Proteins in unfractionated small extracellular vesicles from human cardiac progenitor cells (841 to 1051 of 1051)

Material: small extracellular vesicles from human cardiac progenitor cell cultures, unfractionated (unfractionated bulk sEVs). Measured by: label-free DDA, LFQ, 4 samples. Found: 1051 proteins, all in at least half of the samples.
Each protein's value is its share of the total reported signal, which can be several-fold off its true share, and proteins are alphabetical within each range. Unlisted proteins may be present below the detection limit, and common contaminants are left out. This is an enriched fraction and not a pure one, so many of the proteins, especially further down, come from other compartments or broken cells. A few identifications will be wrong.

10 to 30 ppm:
gene	annotated in
ADAMTS3	secreted and extracellular space
ADAMTSL1	secreted and extracellular space
ADD1	cytoplasm and cytoskeleton
AIMP2	cytoplasm and cytosol
ALDH9A1	cytoplasm and cytosol
ANTXR1	cell membrane and cell projection
ARL8B/ARL8A	late endosome membrane and lysosome
ARPC5	cytoplasm and cytoskeleton
ARRDC1	cell membrane
ATP6V1A	cytoplasm and cytosol
ATP6V1B2	apical cell membrane and melanosome
AXL	cell membrane
BST1	cell membrane
BTN2A1	membrane
CAB39	cytoplasm
CAPN1	cytoplasm and cell membrane
CAPN5	
CCM2	cytoplasm
CCN1	secreted
CCN2	secreted and extracellular space
CD14	cell membrane and secreted
CD276	membrane
CDH11	cell membrane
CDK1	nucleus and cytoplasm
CHMP6	endomembrane system and endosome membrane
COPS2	cytoplasm and nucleus
COPS3	cytoplasm and nucleus
CPE	cytoplasmic vesicle and secretory vesicle
CYRIB	membrane and mitochondrion
DDX3X/DDX3Y	cell membrane and nucleus
DNM2	cytoplasm and cytoskeleton
DSP	cell junction and desmosome
DYNLL1/DYNLL2	cytoplasm and cytoskeleton
DYNLT1	Golgi and cytoplasm
EFR3A	cell membrane and cytoplasm
EIF3B	cytoplasm and stress granule
EIF4G1	cytoplasm and nucleus
EIF5B	cytoplasm
EIF6	cytoplasm and nucleus
EPHB4	cell membrane
EVA1A	endoplasmic reticulum and lysosome
FABP5	cytoplasm and nucleus
FARSA	cytoplasm
FMNL1	cytoplasm and cell membrane
FRMD6	cytoplasm and cell membrane
FUT8	Golgi
GREM1	secreted
GSTO1	cytoplasm and cytosol
GYG1	cytoplasm and nucleus
HGS	cytoplasm and early endosome membrane
HNRNPD	nucleus and cytoplasm
IARS1	cytoplasm and cytosol
IL6ST	cell membrane and secreted
ITCH	cell membrane and cytoplasm
KPNA6/KPNA5/KPNA1	
LMNA	nucleus and nucleoplasm
LOX	secreted and extracellular space
LYN	cell membrane and nucleus
MOB1A/MOB1B	
MT2A/MT1M/MT1X/…	
MVB12B	endosome and late endosome membrane
MYH10	cell projection and lamellipodium
NAP1L4	nucleus and cytoplasm
NUDC	cytoplasm and cytoskeleton
NUTF2	cytoplasm and cytosol
PDGFC	cytoplasm and cytosol
PPP2R2A	
PPP2R5D/PPP2R5C	cytoplasm and nucleus
PRPF19	nucleus and nucleoplasm
PSMC2	cytoplasm
PSMD12	
PSMD3	
PSMD8	
RAB18	endoplasmic reticulum and Golgi
RAB21	endoplasmic reticulum and Golgi
RAB5A	cell membrane and early endosome membrane
RARRES1	membrane and secreted
RP2	cell membrane and cell projection
RPL26L1/RPL26	
RPL35	cytoplasm
RPS25	cytoplasm
RSPRY1	secreted
RTCB	nucleus and cytoplasm
SEC24D	cytoplasmic vesicle and copii-coated vesicle membrane
SEMA3C	secreted
SIL1	endoplasmic reticulum
SLC39A6	cell membrane and cell projection
TGFB1I1	cell junction and focal adhesion
TIPRL	cytoplasm
TRIM28	nucleus
TTLL12	cytoplasm and midbody
TUBB4A	cytoplasm and cytoskeleton
UBASH3B	cytoplasm and nucleus
UBE2K	cytoplasm
UBE2Z	cytoplasm and nucleus
VAMP3	early endosome membrane and recycling endosome membrane
VPS25	cytoplasm and endosome membrane
VPS29	cytoplasm and membrane
WASF2	cytoplasm and cytoskeleton
XXYLT1	endoplasmic reticulum

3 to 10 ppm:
gene	annotated in
ADD3	cytoplasm and cytoskeleton
ADGRL4	cell membrane
ALDH1A3	cytoplasm
APLP2	cell membrane and nucleus
ATP5F1B	mitochondrion
ATP6V0D1	membrane and lysosome
ATXN10	cytoplasm and perinuclear region
AZGP1	secreted
BAG2	
BCAT1	cytoplasm
CARM1	nucleus and cytoplasm
CCNY	cell membrane and nucleus
CHMP1B	cytoplasm and cytosol
CHST11	Golgi
CLEC14A	membrane
COPS4	cytoplasm and nucleus
CPNE1	nucleus and cytoplasm
CPNE2	cytoplasm and nucleus
CUL2	nucleus
CUL4B/CUL4A	cytoplasm and nucleus
DHX9	nucleus and nucleoplasm
DIAPH1	cell membrane and cell projection
DNASE1L1	endoplasmic reticulum
DOCK10	nucleus and cytoplasm
DST	cytoplasm and cytoskeleton
DYNC1I2	cytoplasm and cytoskeleton
EIF3I	cytoplasm
EXTL2	endoplasmic reticulum and secreted
FAM171A1	cell membrane
FKBP4	cytoplasm and cytosol
FST	secreted and nucleus
GDI1	cytoplasm and Golgi
H1-4/H1-3/H1-1	nucleus and chromosome
H1-5	nucleus and chromosome
HPRT1	cytoplasm
HYCC1	cytoplasm and cytosol
JAK1	endomembrane system
KPNA3	cytoplasm and nucleus
KRT7	cytoplasm
LAMTOR1	lysosome and late endosome membrane
LANCL1	cytoplasm and cell membrane
LASP1	cytoplasm and cell cortex
LGALS3	cytoplasm and nucleus
LIX1L	
LLGL1	early endosome membrane and Golgi
MARCKSL1	cytoplasm and cytoskeleton
MAT2A	
MATN2	secreted
MFAP5	secreted and extracellular space
MINK1	cytoplasm and postsynaptic density
MPP1	cell membrane and cell projection
MYO1B	
MYRF	endoplasmic reticulum and nucleus
NDRG1	cytoplasm and cytosol
NDRG3	
NEDD4	cytoplasm and nucleus
NUDT5	nucleus
NUMA1	nucleus and nucleoplasm
PCDHGA12/PCDHGA1/PCDHGA3/…	cell membrane
PDLIM5	postsynaptic density and presynapse
PEF1	cytoplasm and endoplasmic reticulum
PFAS	cytoplasm
PLXNA2	cell membrane
PPIB	virion and endoplasmic reticulum
PRRC1	Golgi and cytoplasm
PSMA4	cytoplasm and nucleus
PSMA6	cytoplasm and nucleus
PSMC1	cytoplasm and nucleus
PSMC5	cytoplasm and nucleus
PTPN11	cytoplasm and nucleus
PTPRJ	cell membrane and cell projection
PUF60	nucleus
RAB27A	membrane and melanosome
RAB8B	cell membrane and cytoplasmic vesicle
RBBP7/RBBP4	nucleus
RECK	cell membrane
RHOB	late endosome membrane and cell membrane
RIPOR1	cytoplasm and Golgi
ROCK2/ROCK1	cytoplasm and cell membrane
RRM1	cytoplasm
RTRAF	nucleus and cytoplasm
SCARB1	cell membrane and membrane
SEC13	cytoplasmic vesicle and copii-coated vesicle membrane
SLC1A4	membrane and melanosome
SLC2A3/SLC2A14	cell membrane and perikaryon
SLC43A3	basolateral cell membrane
SLC44A2	cell membrane and mitochondrion
SNX33	cytoplasm and cytosol
SNX6	early endosome and early endosome membrane
STX3	apical cell membrane and nucleus
TAOK1	cytoplasm
TAOK3	cytoplasm and cell membrane
TBCA	cytoplasm and cytoskeleton
TBCB	cytoplasm and cytoskeleton
TFPI2	secreted
TGFBR2	cell membrane and membrane raft
TMED7	endoplasmic reticulum and Golgi
TMEM132A	Golgi and endoplasmic reticulum
TNS1	cell surface and cell junction
TOM1L1	Golgi and endosome membrane
TPM3	cytoplasm and cytoskeleton
TRAP1	mitochondrion
TRIP10	cytoplasm and cytoskeleton
TXNRD1	cytoplasm and nucleus
TYMP	
UBA6	
UEVLD	
WBP2	cytoplasm and nucleus

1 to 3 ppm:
symbol	annotated in
ITGA1	membrane
MGRN1	early endosome and cytoplasm
TPM1	cytoplasm and cytoskeleton